== 2',3'-cyclic-nucleotide 3'-phosphodiesterase (CNP), Macaca mulatta ==

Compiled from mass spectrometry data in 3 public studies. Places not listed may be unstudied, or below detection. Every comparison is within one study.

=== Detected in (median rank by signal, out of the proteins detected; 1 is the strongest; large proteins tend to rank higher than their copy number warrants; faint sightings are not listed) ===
  hypothalamus	rank 11 of 6100 (1 study)
  hippocampus	rank 15 of 5800 (1 study)
  dorsolateral prefrontal cortex	rank 11 of 1100 (1 study)
  primary visual cortex	rank 19 of 1200 (1 study)
  supramarginal gyrus	rank 43 of 6200 (1 study)
  entorhinal cortex	rank 32 of 1300 (1 study)
  frontal pole	rank 82 of 6000 (1 study)
  superior temporal gyrus	rank 88 of 6000 (1 study)
  seminal plasma	rank 400 of 1600 (1 study)
  spleen	rank 1200 of 6400 (1 study)
  thyroid gland	rank 1100 of 5000 (1 study)
  thymus	rank 1400 of 6800 (1 study)
  ileocecum	rank 1300 of 5300 (1 study)
  duodenum	rank 1400 of 5900 (1 study)
  facial skin	rank 1100 of 3400 (1 study)
  kidney	rank 1600 of 5900 (1 study)
  carotid artery	rank 1400 of 4500 (1 study)
  stomach	rank 1800 of 6600 (1 study)
  fallopian tube	rank 1900 of 6400 (1 study)
  adrenal gland	rank 2100 of 7100 (1 study)
  femoral vein	rank 1800 of 3300 (1 study)
  pituitary gland	rank 2800 of 7200 (1 study)
  lung	rank 2600 of 6200 (1 study)
  liver	rank 2400 of 4900 (1 study)
  ovary	rank 2800 of 4400 (1 study)
  pancreas	rank 3100 of 5300 (1 study)
  cecum	rank 3500 of 6500 (1 study)
  aortic arch	rank 3100 of 4800 (1 study)
  uterus	rank 3200 of 4800 (1 study)